**Drosophila melanogaster Dmel\CG7231 (Uncharacterized protein, isoform E)**

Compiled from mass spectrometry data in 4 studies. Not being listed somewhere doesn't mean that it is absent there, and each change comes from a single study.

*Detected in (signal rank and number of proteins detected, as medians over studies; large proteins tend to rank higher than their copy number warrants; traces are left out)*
* head: rank 2300 of 5100 (2 studies, 1900 to 2600)
* prepupa: rank 4300 of 6900 (1 study)

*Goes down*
* dissected guts of adult male Drosophila melanogaster | P. entomophila infection (6 h) vs uninfected | 2x (n=5)
* dissected guts of adult male Drosophila melanogaster | P. entomophila infection (16 h) vs uninfected | 3.7x (n=5)
* dissected guts of adult female Drosophila melanogaster | P. entomophila infection (16 h) vs uninfected | 6.3x (n=5)